Escherichia coli K-12 proteome after growth with 0.95 mM glyphosate from inoculation

Glyphosate competes with phosphoenolpyruvate at EPSP synthase, blocking the shikimate pathway that supplies tyrosine, phenylalanine and tryptophan. E. coli K-12 MG1655 was grown in glucose minimal medium with 0.95 mM glyphosate from inoculation and harvested at 9 hours. Whole-cell proteins were compared with vehicle-treated controls.

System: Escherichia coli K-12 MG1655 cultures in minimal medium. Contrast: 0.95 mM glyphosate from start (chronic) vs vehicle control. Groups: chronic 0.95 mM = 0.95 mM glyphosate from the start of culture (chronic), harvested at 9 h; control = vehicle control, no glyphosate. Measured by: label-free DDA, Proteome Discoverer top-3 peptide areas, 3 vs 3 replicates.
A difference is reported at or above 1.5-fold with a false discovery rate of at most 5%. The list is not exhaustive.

Of 696 proteins tested, 90 were higher and 74 lower in “chronic 0.95 mM” than in “control”.

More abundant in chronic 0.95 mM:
symbol	protein	factor	replicates_agreeing
rpiB	Ribose-5-phosphate isomerase B	17x	3/3
trpC	Tryptophan biosynthesis protein TrpCF	11x	3/3
tyrA	T-protein	11x	3/3
trpGD	Bifunctional protein TrpGD	9.1x	3/3
trpE	Anthranilate synthase component 1	8.6x	3/3
aroF	Phospho-2-dehydro-3-deoxyheptonate aldolase, Tyr-sensitive	7x	3/3
acnB	Aconitate hydratase B	6.8x	3/3
trpA	Tryptophan synthase alpha chain	6.8x	3/3
trpB	Tryptophan synthase beta chain	5.4x	3/3
mdh	Malate dehydrogenase	4.5x	3/3
aceA	Isocitrate lyase	4.5x	3/3
deaD	ATP-dependent RNA helicase DeaD	4.4x	3/3
sthA	Soluble pyridine nucleotide transhydrogenase	4x	3/3
gltA	Citrate synthase	3.5x	3/3
feoB	Fe(2+) transporter FeoB	3.1x	3/3
can	Carbonic anhydrase 2	2.9x	3/3
wzzB	Chain length determinant protein	2.8x	3/3
yheO	Uncharacterized protein YheO	2.7x	3/3
yqjH	NADPH-dependent ferric-chelate reductase	2.7x	3/3
icd	Isocitrate dehydrogenase [NADP]	2.6x	3/3
kgtP	Alpha-ketoglutarate permease	2.6x	3/3
katE	Catalase HPII	2.5x	3/3
cysN	Sulfate adenylyltransferase subunit 1	2.5x	3/3
acnA	Aconitate hydratase A	2.5x	3/3
pepQ	Xaa-Pro dipeptidase	2.4x	3/3
bamD	Outer membrane protein assembly factor BamD	2.4x	3/3
cysI	Sulfite reductase [NADPH] hemoprotein beta-component	2.3x	3/3
leuC	3-isopropylmalate dehydratase large subunit	2.3x	3/3
ygiB	UPF0441 protein YgiB	2.3x	3/3
lldD	L-lactate dehydrogenase	2.2x	3/3
yeaD	Putative glucose-6-phosphate 1-epimerase	2.2x	3/3
tpx	Thiol peroxidase	2.2x	3/3
pheA	Bifunctional chorismate mutase/prephenate dehydratase	2.2x	3/3
gatY	D-tagatose-1,6-bisphosphate aldolase subunit GatY	2.2x	3/3
artI	Putative ABC transporter arginine-binding protein 2	2.1x	3/3
sucC	Succinate--CoA ligase [ADP-forming] subunit beta	2.1x	3/3
dhaK	PEP-dependent dihydroxyacetone kinase, dihydroxyacetone-binding subunit DhaK	2.1x	3/3
pheS	Phenylalanine--tRNA ligase alpha subunit	2.1x	3/3
aspC	Aspartate aminotransferase	2x	3/3
pepB	Peptidase B	2x	3/3
ppa	Inorganic pyrophosphatase	1.9x	3/3
sdhA	Succinate dehydrogenase flavoprotein subunit	1.9x	3/3
guaB	Inosine-5'-monophosphate dehydrogenase	1.9x	3/3
efeO	Iron uptake system component EfeO	1.9x	3/3
dapA	4-hydroxy-tetrahydrodipicolinate synthase	1.9x	3/3
aceB	Malate synthase A	1.9x	3/3
btuE	Thioredoxin/glutathione peroxidase BtuE	1.9x	3/3
sucD	Succinate--CoA ligase [ADP-forming] subunit alpha	1.9x	3/3
sodA	Superoxide dismutase [Mn]	1.8x	3/3
entC	Isochorismate synthase EntC	1.8x	3/3
asnA	Aspartate--ammonia ligase	1.8x	3/3
hisA	1-(5-phosphoribosyl)-5-[(5-phosphoribosylamino)methylideneamino] imidazole-4-carboxamide isomerase	1.8x	3/3
yaiL	Uncharacterized protein YaiL	1.8x	3/3
sucB	Dihydrolipoyllysine-residue succinyltransferase component of 2-oxoglutarate dehydrogenase complex	1.8x	3/3
pgi	Glucose-6-phosphate isomerase	1.8x	3/3
sucA	2-oxoglutarate dehydrogenase E1 component	1.8x	3/3
aroH	Phospho-2-dehydro-3-deoxyheptonate aldolase, Trp-sensitive	1.7x	3/3
folC	Dihydrofolate synthase/folylpolyglutamate synthase	1.7x	3/3
pckA	Phosphoenolpyruvate carboxykinase (ATP)	1.7x	3/3
cspE	Cold shock-like protein CspE	1.7x	3/3
fur	Ferric uptake regulation protein	1.7x	3/3
frsA	Esterase FrsA	1.7x	3/3
entB	Enterobactin synthase component B	1.7x	3/3
argD	Acetylornithine/succinyldiaminopimelate aminotransferase	1.7x	3/3
rdgC	Recombination-associated protein RdgC	1.7x	3/3
hisH	Imidazole glycerol phosphate synthase subunit HisH	1.7x	3/3
rbsB	Ribose import binding protein RbsB	1.7x	3/3
metE	5-methyltetrahydropteroyltriglutamate--homocysteine methyltransferase	1.6x	3/3
mak	Fructokinase	1.6x	3/3
nikA	Nickel-binding periplasmic protein	1.6x	3/3
aroG	Phospho-2-dehydro-3-deoxyheptonate aldolase, Phe-sensitive	1.6x	3/3
flu	Antigen 43	1.6x	3/3
lpoA	Penicillin-binding protein activator LpoA	1.6x	3/3
pheT	Phenylalanine--tRNA ligase beta subunit	1.6x	3/3
ompT	Protease 7	1.6x	3/3
ubiK	Ubiquinone biosynthesis accessory factor UbiK	1.6x	3/3
carA	Carbamoyl phosphate synthase small chain	1.6x	3/3
entA	2,3-dihydro-2,3-dihydroxybenzoate dehydrogenase	1.5x	3/3
purU	Formyltetrahydrofolate deformylase	1.5x	3/3
gltD	Glutamate synthase [NADPH] small chain	1.5x	3/3
solA	N-methyl-L-tryptophan oxidase	1.5x	3/3
lamB	Maltoporin	1.5x	3/3
ppsA	Phosphoenolpyruvate synthase	1.5x	3/3
tolC	Outer membrane protein TolC	1.5x	3/3
gdhA	NADP-specific glutamate dehydrogenase	1.5x	3/3
fabA	3-hydroxydecanoyl-[acyl-carrier-protein] dehydratase	1.5x	3/3
gloC	Hydroxyacylglutathione hydrolase GloC	1.5x	3/3
glpX	Fructose-1,6-bisphosphatase 1 class 2	1.5x	3/3
usg	USG-1 protein	1.5x	3/3
potD	Spermidine/putrescine-binding periplasmic protein	1.5x	3/3

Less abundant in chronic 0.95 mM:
symbol	protein_name	factor	replicates_agreeing
yjbJ	UPF0337 protein YjbJ	9.6x	3/3
btsT	Pyruvate/proton symporter BtsT	4.3x	3/3
zinT	Metal-binding protein ZinT	3.2x	3/3
dps	DNA protection during starvation protein	3x	3/3
gss	Bifunctional glutathionylspermidine synthetase/amidase	2.8x	3/3
gadC	Glutamate/gamma-aminobutyrate antiporter	2.8x	3/3
adiC	Arginine/agmatine antiporter	2.6x	3/3
dnaK	Chaperone protein DnaK	2.6x	3/3
clpB	Chaperone protein ClpB	2.6x	3/3
ldhA	D-lactate dehydrogenase	2.4x	3/3
ygiW	Protein YgiW	2.4x	3/3
gadA	Glutamate decarboxylase alpha	2.4x	3/3
wrbA	NAD(P)H dehydrogenase (quinone)	2.3x	3/3
hslV	ATP-dependent protease subunit HslV	2.2x	3/3
htpG	Chaperone protein HtpG	2.2x	3/3
dadA	D-amino acid dehydrogenase	2.2x	3/3
lysC	Lysine-sensitive aspartokinase 3	2.2x	3/3
darP	Dual-action ribosomal maturation protein DarP	2.2x	3/3
slp	Outer membrane protein Slp	2.1x	3/3
yccJ	Uncharacterized protein YccJ	2.1x	3/3
rmf	Ribosome modulation factor	2.1x	3/3
pntA	NAD(P) transhydrogenase subunit alpha	2.1x	3/3
qmcA	Protein QmcA	2.1x	3/3
slyB	Outer membrane lipoprotein SlyB	2.1x	3/3
gadB	Glutamate decarboxylase beta	2.1x	3/3
pntB	NAD(P) transhydrogenase subunit beta	2.1x	3/3
glgA	Glycogen synthase	2.1x	3/3
copA	Copper-exporting P-type ATPase	2.1x	3/3
groES	Co-chaperonin GroES	2x	3/3
groEL	Chaperonin GroEL	2x	3/3
osmE	Osmotically-inducible putative lipoprotein OsmE	2x	3/3
grpE	Protein GrpE	2x	3/3
metK	S-adenosylmethionine synthase	2x	3/3
mdtF	Multidrug resistance protein MdtF	2x	3/3
hslU	ATP-dependent protease ATPase subunit HslU	2x	3/3
modA	Molybdate-binding protein ModA	2x	3/3
pxpC	5-oxoprolinase subunit C	1.9x	3/3
yiiS	UPF0381 protein YiiS	1.9x	3/3
cbpA	Curved DNA-binding protein	1.9x	3/3
ndh	Type II NADH:quinone oxidoreductase	1.9x	3/3
ssb	Single-stranded DNA-binding protein	1.9x	3/3
deoB	Phosphopentomutase	1.9x	3/3
appA	Phytase AppA	1.9x	3/3
adhE	Bifunctional aldehyde-alcohol dehydrogenase AdhE	1.8x	3/3
aceF	Dihydrolipoyllysine-residue acetyltransferase component of pyruvate dehydrogenase complex	1.8x	3/3
lon	Lon protease	1.8x	3/3
yqjD	Uncharacterized protein YqjD	1.8x	3/3
dapB	4-hydroxy-tetrahydrodipicolinate reductase	1.8x	3/3
dnaJ	Chaperone protein DnaJ	1.7x	3/3
rpiR	HTH-type transcriptional regulator RpiR	1.7x	3/3
zwf	Glucose-6-phosphate 1-dehydrogenase	1.7x	3/3
thrB	Homoserine kinase	1.7x	3/3
aceE	Pyruvate dehydrogenase E1 component	1.6x	3/3
ftsH	ATP-dependent zinc metalloprotease FtsH	1.6x	3/3
manZ	PTS system mannose-specific EIID component	1.6x	3/3
mscS	Small-conductance mechanosensitive channel	1.6x	3/3
ybjP	Uncharacterized lipoprotein YbjP	1.6x	3/3
ihfB	Integration host factor subunit beta	1.6x	3/3
glgP	Glycogen phosphorylase	1.6x	3/3
nirB	Nitrite reductase (NADH) large subunit	1.6x	3/3
dksA	RNA polymerase-binding transcription factor DksA	1.6x	3/3
csrA	Carbon storage regulator	1.6x	3/3
fiu	Catecholate siderophore receptor Fiu	1.6x	3/3
ybeZ	PhoH-like protein	1.6x	3/3
ydfZ	Putative selenoprotein YdfZ	1.5x	3/3
yhiI	Uncharacterized protein YhiI	1.5x	3/3
sbp	Sulfate-binding protein	1.5x	3/3
malP	Maltodextrin phosphorylase	1.5x	3/3
rnr	Ribonuclease R	1.5x	3/3
mgtA	Magnesium-transporting ATPase, P-type 1	1.5x	3/3
pgl	6-phosphogluconolactonase	1.5x	3/3
cspC	Cold shock-like protein CspC	1.5x	3/3
tktB	Transketolase 2	1.5x	3/3
yggL	Uncharacterized protein YggL	1.5x	3/3

The tryptophan operon enzymes (TrpE, TrpGD, TrpC, TrpA, TrpB) rise strongly, together with TyrA and the tyrosine-sensitive DAHP synthase AroF, consistent with cells responding to a shortage of aromatic amino acids. Lower levels include chaperones (DnaK, ClpB, HtpG, GroES), the acid-resistance proteins GadA, GadB and GadC, Dps, ribosome modulation factor and glycogen synthase, which are typical of stationary phase. Glyphosate slows growth, so part of this pattern may reflect treated cultures being at an earlier growth stage at harvest.